Mus musculus Activating transcription factor 7-interacting protein 2 (Atf7ip2)

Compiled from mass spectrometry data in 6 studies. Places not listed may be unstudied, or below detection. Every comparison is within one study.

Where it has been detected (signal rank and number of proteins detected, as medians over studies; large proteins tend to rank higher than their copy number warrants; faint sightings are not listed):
- spermatocytes; #2700 of 7000 (1 study)
- round spermatids; #3300 of 7000 (1 study)
- embryonic fibroblasts; #4900 of 6900 (1 study)
- spermatogonia; #5000 of 7300 (1 study)

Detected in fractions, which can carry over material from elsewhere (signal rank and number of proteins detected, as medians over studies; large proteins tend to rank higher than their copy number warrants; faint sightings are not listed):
- embryonic stem cells, chromatin; #2300 of 7900 (1 study)

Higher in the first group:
- sorted male germ cells from mouse testis; zygotene vs leptotene spermatocytes: 3.2-fold (n=3)

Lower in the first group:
- chromatin purified by SPACE from 46C mouse embryonic stem cells; 2i + LIF medium vs serum + LIF medium: 3.3-fold (n=2)
- sorted male germ cells from mouse testis; early pachytene vs zygotene spermatocytes: 1.5-fold (n=3)

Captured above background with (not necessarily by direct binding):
- streptavidin pull-downs from mouse embryonic stem cells stably expressing BirA* fusion proteins; BirA*-LSD1 pull-down vs BirA*-NLS, before retinoic acid: 4.4-fold (n=4)
- streptavidin pull-downs from mouse embryonic stem cells stably expressing BirA* fusion proteins; BirA*-LSD1 pull-down vs BirA*-NLS, retinoic acid for 24 h: 5.3-fold (n=4)
- streptavidin pull-downs after antibody-targeted ProtA-Turbo biotinylation in mouse embryonic stem cells; H3K9me3-targeted ProtA-Turbo vs IgG-targeted control, in Suv39h wild-type cells: quantified only in WT H3K9me3 (n=2)